cti Cis/trans isomerase, Pseudomonas aeruginosa

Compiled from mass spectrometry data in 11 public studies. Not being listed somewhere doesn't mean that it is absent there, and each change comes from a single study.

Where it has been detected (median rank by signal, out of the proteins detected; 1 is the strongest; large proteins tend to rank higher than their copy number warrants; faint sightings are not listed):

- cultured cells (Pseudomonas aeruginosa with Pseudomonas phage WCHPA-P1) | no. 1200 of 3400 (1 study)
- cultured cells (Pseudomonas aeruginosa with Pseudomonas phage phiKZ) | no. 1200 of 3000 (2 studies, 1000 to 1400)
- cultured cells | no. 1700 of 3300 (9 studies, middle half 1300 to 2100)

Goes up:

- Pseudomonas aeruginosa UCBPP-PA14 cells in MOPS minimal medium | nutrient-replete growth vs 48 h nitrogen starvation | 2.1-fold (n=4)

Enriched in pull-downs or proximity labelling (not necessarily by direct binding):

- streptavidin enrichments of D3 probe-labelled proteins from Pseudomonas aeruginosa PAO1 cells | 100 µM D3 probe enrichment vs DMSO | 2.3-fold (n=4)